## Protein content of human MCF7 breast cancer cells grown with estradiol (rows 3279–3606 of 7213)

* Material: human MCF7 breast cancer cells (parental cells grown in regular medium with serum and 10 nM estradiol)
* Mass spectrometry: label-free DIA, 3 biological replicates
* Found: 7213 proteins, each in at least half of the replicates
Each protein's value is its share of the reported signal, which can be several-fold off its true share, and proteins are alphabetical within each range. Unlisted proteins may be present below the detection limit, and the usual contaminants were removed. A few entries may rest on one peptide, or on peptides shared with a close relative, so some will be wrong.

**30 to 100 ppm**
symbol,protein
AAR2,Protein AAR2 homolog
ANXA9,Annexin A9
ASF1A,Histone chaperone ASF1A
ATF7IP,Activating transcription factor 7-interacting protein 1
AURKA,Aurora kinase A
BOD1,Biorientation of chromosomes in cell division protein 1
BOD1L1,Biorientation of chromosomes in cell division protein 1-like 1
CATSPERG,Cation channel sperm-associated auxiliary subunit gamma
CBX5,Chromobox protein homolog 5
DNAJA4,DnaJ homolog subfamily A member 4
ECT2,Protein ECT2
EML3,Echinoderm microtubule-associated protein-like 3
EXD2,Exonuclease 3'-5' domain-containing protein 2
FBLN1,Fibulin-1
GLTP,Glycolipid transfer protein
GPALPP1,GPALPP motifs-containing protein 1
KYAT3,Kynurenine--oxoglutarate transaminase 3
LEO1,RNA polymerase-associated protein LEO1
MISP,Mitotic interactor and substrate of PLK1
NCOA3,Nuclear receptor coactivator 3
NT5DC2,5'-nucleotidase domain-containing protein 2
NUMB,Protein numb homolog
PARG,Poly(ADP-ribose) glycohydrolase
PRKAG1,5'-AMP-activated protein kinase subunit gamma-1
RAB32,Ras-related protein Rab-32
RABAC1,Prenylated Rab acceptor protein 1
RBM26,RNA-binding protein 26
RING1,E3 ubiquitin-protein ligase RING1
RPL36AL,Ribosomal protein eL42-like
SLAIN2,SLAIN motif-containing protein 2
SMPD4,Sphingomyelin phosphodiesterase 4
STAU2,Double-stranded RNA-binding protein Staufen homolog 2
STX4,Syntaxin-4
STX6,Syntaxin-6
TRIM24,Transcription intermediary factor 1-alpha
TRMT5,tRNA (guanine(37)-N(1))-methyltransferase
TSEN15,tRNA-splicing endonuclease subunit Sen15
TSEN54,tRNA-splicing endonuclease subunit Sen54
TXNL4A,Thioredoxin-like protein 4A
UQCC1,Ubiquinol-cytochrome c reductase complex assembly factor 1
USP11,Ubiquitin carboxyl-terminal hydrolase
WBP4,WW domain-binding protein 4
WDR11,WD repeat-containing protein 11

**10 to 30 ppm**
symbol,description
AARS2,"Alanine--tRNA ligase, mitochondrial"
AARSD1,Alanyl-tRNA editing protein Aarsd1
ABHD16A,Phosphatidylserine lipase ABHD16A
ACBD5,Acyl-CoA-binding domain-containing protein 5
ADO,2-aminoethanethiol dioxygenase
AFG2A,ATPase family gene 2 protein homolog A
AKAP8,A-kinase anchor protein 8
AKT2,RAC-beta serine/threonine-protein kinase
ALAD,Delta-aminolevulinic acid dehydratase
ANAPC4,Anaphase-promoting complex subunit 4
APP,Amyloid-beta precursor protein
APPL1,DCC-interacting protein 13-alpha
ARAF,Serine/threonine-protein kinase A-Raf
ARFIP2,Arfaptin-2
ARHGAP17,Rho GTPase-activating protein 17
ARHGEF7,Rho guanine nucleotide exchange factor 7
ARPC1A,Actin-related protein 2/3 complex subunit 1A
ASCC2,Activating signal cointegrator 1 complex subunit 2
ASH2L,Set1/Ash2 histone methyltransferase complex subunit ASH2
ATP2B1,Plasma membrane calcium-transporting ATPase 1
ATP6V1H,V-type proton ATPase subunit H
ATXN2,Ataxin-2
ATXN7L3B,Ataxin-7-like protein 3B
B2M,Beta-2-microglobulin
BAG1,BAG family molecular chaperone regulator 1
BAG2,BAG family molecular chaperone regulator 2
BASP1,Brain acid soluble protein 1
BCL2,Apoptosis regulator Bcl-2
BID,BH3-interacting domain death agonist
C2orf49,Ashwin
CAMK2G,"Calcium/calmodulin-dependent protein kinase (CaM kinase) II gamma, isoform CRA_n"
CAPG,Macrophage-capping protein
CARMIL1,F-actin-uncapping protein LRRC16A
CASKIN2,Caskin-2
CBX8,Chromobox protein homolog 8
CCDC17,Coiled-coil domain-containing protein 17
CD2BP2,CD2 antigen cytoplasmic tail-binding protein 2
CDC34,Ubiquitin-conjugating enzyme E2 R1
CDK2AP1,Cyclin-dependent kinase 2-associated protein 1
CDK5RAP3,CDK5 regulatory subunit-associated protein 3
CDKN2AIP,CDKN2A-interacting protein
CERS6,Ceramide synthase 6
CHMP6,Charged multivesicular body protein 6
CIAO2B,Cytosolic iron-sulfur assembly component 2B
CKAP2,Cytoskeleton-associated protein 2
CNOT6,CCR4-NOT transcription complex subunit 6
COG1,Conserved oligomeric Golgi complex subunit 1
COG5,Conserved oligomeric Golgi complex subunit 5
COG7,Conserved oligomeric Golgi complex subunit 7
COG8,Conserved oligomeric Golgi complex subunit 8
COPS7B,COP9 signalosome complex subunit 7b
COQ6,"Ubiquinone biosynthesis monooxygenase COQ6, mitochondrial"
COQ8A,"Atypical kinase COQ8A, mitochondrial"
CSNK1G1,Casein kinase I isoform gamma-1
CTDP1,RNA polymerase II subunit A C-terminal domain phosphatase
CXorf38,Uncharacterized protein CXorf38
CYB5A,Cytochrome b5
CYBC1,Cytochrome b-245 chaperone 1
CYTH1,Cytohesin-1
DAXX,Death domain-associated protein 6
DBI,Acyl-CoA-binding protein
DCAF11,DDB1- and CUL4-associated factor 11
DDX28,Probable ATP-dependent RNA helicase DDX28
DENND10P1,Putative DENN domain-containing protein 10 B
DHRS2,"Dehydrogenase/reductase SDR family member 2, mitochondrial"
DIP2B,Disco-interacting protein 2 homolog B
DLGAP4,Disks large-associated protein 4
DNAJC10,DnaJ homolog subfamily C member 10
DNAJC15,DnaJ homolog subfamily C member 15
DNAJC5,DnaJ homolog subfamily C member 5
DNTTIP1,Deoxynucleotidyltransferase terminal-interacting protein 1
DNTTIP2,Deoxynucleotidyltransferase terminal-interacting protein 2
DPF2,Zinc finger protein ubi-d4
DPH2,2-(3-amino-3-carboxypropyl)histidine synthase subunit 2
DPP7,Dipeptidyl peptidase 2
DTD2,D-aminoacyl-tRNA deacylase 2
DVL2,Segment polarity protein dishevelled homolog DVL-2
DYNLRB1,Dynein light chain roadblock-type 1
EBAG9,Receptor-binding cancer antigen expressed on SiSo cells
EEFSEC,Selenocysteine-specific elongation factor
EHMT2,Histone-lysine N-methyltransferase EHMT2
EIF4ENIF1,Eukaryotic translation initiation factor 4E transporter
EIF5A2,Eukaryotic translation initiation factor 5A-2
ELMO3,Engulfment and cell motility protein 3
ELP2,Elongator complex protein 2
ELP3,Elongator complex protein 3
EMC3,ER membrane protein complex subunit 3
ENO2,Gamma-enolase
EPN2,Epsin-2
EPN3,Epsin-3
ERCC2,General transcription and DNA repair factor IIH helicase subunit XPD
ERGIC2,Endoplasmic reticulum-Golgi intermediate compartment protein 2
ERLEC1,Endoplasmic reticulum lectin 1
EVPL,Envoplakin
FAM186B,Protein FAM186B
FLOT2,Flotillin-2
FMC1,Protein FMC1 homolog
FUCA1,Tissue alpha-L-fucosidase
G6PC3,Glucose-6-phosphatase 3
GABARAP,Gamma-aminobutyric acid receptor-associated protein
GABPA,GA-binding protein alpha chain
GALNS,N-acetylgalactosamine-6-sulfatase
GINS1,DNA replication complex GINS protein PSF1
GINS2,DNA replication complex GINS protein PSF2
GLOD4,Glyoxalase domain-containing protein 4
GLUL,Glutamine synthetase
GMNN,Geminin
GNB1L,Guanine nucleotide-binding protein subunit beta-like protein 1
GOLGB1,Golgin subfamily B member 1
GTF2B,Transcription initiation factor IIB
HEATR5B,HEAT repeat-containing protein 5B
HECTD1,E3 ubiquitin-protein ligase HECTD1
HECTD3,E3 ubiquitin-protein ligase HECTD3
HGFAC,Hepatocyte growth factor activator serine protease
HIF1AN,Hypoxia-inducible factor 1-alpha inhibitor
HSD17B8,(3R)-3-hydroxyacyl-CoA dehydrogenase
HSP90AB4P,Putative heat shock protein HSP 90-beta 4
ILVBL,2-hydroxyacyl-CoA lyase 2
IMPA1,Inositol monophosphatase 1
INTS5,Integrator complex subunit 5
ITCH,E3 ubiquitin-protein ligase Itchy homolog
KIAA1143,Uncharacterized protein KIAA1143
KIN,DNA/RNA-binding protein KIN17
LAMTOR3,Ragulator complex protein LAMTOR3
LARP7,La-related protein 7
LEMD3,Inner nuclear membrane protein Man1
LRATD2,Protein LRATD2
LRRC40,Leucine-rich repeat-containing protein 40
LRRC57,Leucine-rich repeat-containing protein 57
LRRFIP1,Leucine-rich repeat flightless-interacting protein 1
LRRFIP2,Leucine-rich repeat flightless-interacting protein 2
LZIC,Protein LZIC
MADD,MAP kinase-activating death domain protein
MAML1,Mastermind-like protein 1
MAOA,Amine oxidase [flavin-containing] A
MAOB,Amine oxidase [flavin-containing] B
MAP7D3,MAP7 domain-containing protein 3
MARK3,MAP/microtubule affinity-regulating kinase 3
MED15,Mediator of RNA polymerase II transcription subunit 15
MFAP1,Microfibrillar-associated protein 1
MGME1,Mitochondrial genome maintenance exonuclease 1
MLH1,DNA mismatch repair protein Mlh1
MLYCD,"Malonyl-CoA decarboxylase, mitochondrial"
MMGT1,ER membrane protein complex subunit 5
MMUT,"Methylmalonyl-CoA mutase, mitochondrial"
MPHOSPH10,U3 small nucleolar ribonucleoprotein protein MPP10
MPHOSPH6,M-phase phosphoprotein 6
MPI,Mannose-6-phosphate isomerase
MRPL51,Large ribosomal subunit protein mL51
MRPL57,Large ribosomal subunit protein mL63
MRPS14,Small ribosomal subunit protein uS14m
MT-CO1,Cytochrome c oxidase subunit 1
MTHFS,5-formyltetrahydrofolate cyclo-ligase
MTMR6,"Phosphatidylinositol-3,5-bisphosphate 3-phosphatase MTMR6"
MTOR,Serine/threonine-protein kinase mTOR
MYO1B,Unconventional myosin-Ib
NAA35,"N-alpha-acetyltransferase 35, NatC auxiliary subunit"
NCAPD3,Condensin-2 complex subunit D3
NDUFA3,NADH dehydrogenase [ubiquinone] 1 alpha subcomplex subunit 3
NDUFA7,NADH dehydrogenase [ubiquinone] 1 alpha subcomplex subunit 7
NDUFAF4,NADH dehydrogenase [ubiquinone] 1 alpha subcomplex assembly factor 4
NEBL,Nebulette
NECAP1,Adaptin ear-binding coat-associated protein 1
NECAP2,Adaptin ear-binding coat-associated protein 2
NFKB1,Nuclear factor NF-kappa-B p105 subunit
NMRAL1,NmrA-like family domain-containing protein 1
NSUN5,28S rRNA (cytosine-C(5))-methyltransferase
NTHL1,Endonuclease III-like protein 1
NUDT16,U8 snoRNA-decapping enzyme
NUDT3,Diphosphoinositol polyphosphate phosphohydrolase 1
NUMA1,Nuclear mitotic apparatus protein 1
NVL,Nuclear valosin-containing protein-like
OARD1,ADP-ribose glycohydrolase OARD1
OSBPL10,Oxysterol-binding protein-related protein 10
OSBPL11,Oxysterol-binding protein-related protein 11
OTUD7B,OTU domain-containing protein 7B
PAK1,Serine/threonine-protein kinase PAK 1
PALS2,Protein PALS2
PCF11,Pre-mRNA cleavage complex 2 protein Pcf11
PCYOX1L,Prenylcysteine oxidase 1-like
PDF,"Peptide deformylase, mitochondrial"
PDPK1,3-phosphoinositide-dependent protein kinase 1
PDPR,"Pyruvate dehydrogenase phosphatase regulatory subunit, mitochondrial"
PDRG1,p53 and DNA damage-regulated protein 1
PEX14,Peroxisomal membrane protein PEX14
PGK2,Phosphoglycerate kinase 2
PGRMC1,Membrane-associated progesterone receptor component 1
PIH1D1,PIH1 domain-containing protein 1
PIP4K2A,Phosphatidylinositol 5-phosphate 4-kinase type-2 alpha
PKLR,Pyruvate kinase PKLR
PKN1,Serine/threonine-protein kinase N1
PLCH1,"1-phosphatidylinositol 4,5-bisphosphate phosphodiesterase eta-1"
PMS2,Mismatch repair endonuclease PMS2
PNKP,Bifunctional polynucleotide phosphatase/kinase
POLR2L,"DNA-directed RNA polymerases I, II, and III subunit RPABC5"
POLR3A,DNA-directed RNA polymerase III subunit RPC1
POLR3K,DNA-directed RNA polymerase III subunit RPC10
PON2,"Paraoxonase 2, isoform CRA_a"
PPL,Periplakin
PRC1,Protein regulator of cytokinesis 1
PRCP,Lysosomal Pro-X carboxypeptidase
PRKCD,Protein kinase C delta type
PRKD2,Serine/threonine-protein kinase D2
PRKRIP1,PRKR-interacting protein 1
PRPF39,Pre-mRNA-processing factor 39
PYCR2,Pyrroline-5-carboxylate reductase 2
QPRT,Nicotinate-nucleotide pyrophosphorylase [carboxylating]
QRICH1,Transcriptional regulator QRICH1
RAB3GAP1,Rab3 GTPase-activating protein catalytic subunit
RAD1,Cell cycle checkpoint protein RAD1
RAF1,RAF proto-oncogene serine/threonine-protein kinase
RASA1,Ras GTPase-activating protein 1
RIMOC1,RAB7A-interacting MON1-CCZ1 complex subunit 1
RIOX1,Ribosomal oxygenase 1
RMI2,RecQ-mediated genome instability protein 2
RNF113A,E3 ubiquitin-protein ligase RNF113A
RNF126,E3 ubiquitin-protein ligase RNF126
RNF213,E3 ubiquitin-protein ligase RNF213
RPL22L1,Ribosomal protein eL22-like
RPS6KB2,Ribosomal protein S6 kinase beta-2
RRP36,Ribosomal RNA processing protein 36 homolog
RRP9,U3 small nucleolar RNA-interacting protein 2
SAP130,Histone deacetylase complex subunit SAP130
SCAF11,Protein SCAF11
SDAD1,Protein SDA1 homolog
SDC4,Syndecan-4
SDF4,45 kDa calcium-binding protein
SEPHS2,"Selenide, water dikinase 2"
SETDB1,Histone-lysine N-methyltransferase SETDB1
SKP1,S-phase kinase-associated protein 1
SLC39A14,Metal cation symporter ZIP14
SLC4A2,Anion exchange protein 2
SQOR,"Sulfide:quinone oxidoreductase, mitochondrial"
SREK1,Splicing regulatory glutamine/lysine-rich protein 1
SRGAP2,SLIT-ROBO Rho GTPase-activating protein 2
ST14,Suppressor of tumorigenicity 14 protein
STAG2,Cohesin subunit SA-2
STAM2,Signal transducing adapter molecule 2
STK10,Serine/threonine-protein kinase 10
STK11,Serine/threonine-protein kinase STK11
STRIP1,Striatin-interacting protein 1
STRN,Striatin
SYNE2,Nesprin-2
SYNGR1,Synaptogyrin-1
TAF10,Transcription initiation factor TFIID subunit 10
TAF6,Transcription initiation factor TFIID subunit 6
TANC2,Protein TANC2
TAPBP,Tapasin
TBC1D23,TBC1 domain family member 23
TBL3,Transducin beta-like protein 3
TDRKH,Tudor and KH domain-containing protein
TERF2,Telomeric repeat-binding factor 2
TLK2,Serine/threonine-protein kinase tousled-like 2
TMEM165,Putative divalent cation/proton antiporter TMEM165
TMEM63A,Mechanosensitive cation channel TMEM63A
TOR3A,Torsin-3A
TOX4,TOX high mobility group box family member 4
TRIP11,Thyroid receptor-interacting protein 11
TSSC4,U5 small nuclear ribonucleoprotein TSSC4
TUBAL3,Tubulin alpha chain-like 3
UBA3,NEDD8-activating enzyme E1 catalytic subunit
UBE2G1,Ubiquitin-conjugating enzyme E2 G1
UBE3A,Ubiquitin-protein ligase E3A
UEVLD,Ubiquitin-conjugating enzyme E2 variant 3
UQCC6,Ubiquinol-cytochrome c reductase complex assembly factor 6
URM1,Ubiquitin-related modifier 1
USF1,Upstream stimulatory factor 1
USP13,Ubiquitin carboxyl-terminal hydrolase 13
USP8,Ubiquitin carboxyl-terminal hydrolase 8
VAC14,Protein VAC14 homolog
VAMP2,Vesicle-associated membrane protein 2
VAMP7,Vesicle-associated membrane protein 7
VPS72,Vacuolar protein sorting-associated protein 72 homolog
WASL,Actin nucleation-promoting factor WASL
WDR36,WD repeat-containing protein 36
WDR44,WD repeat-containing protein 44
WDR70,WD repeat-containing protein 70
WDR73,Integrator complex assembly factor WDR73
WDR81,WD repeat-containing protein 81
XPNPEP3,Xaa-Pro aminopeptidase 3
YBX2,Y-box-binding protein 2
YJU2,Splicing factor YJU2
ZMYM3,Zinc finger MYM-type protein 3
ZNF143,Zinc finger protein 143
ZNF512B,Zinc finger protein 512B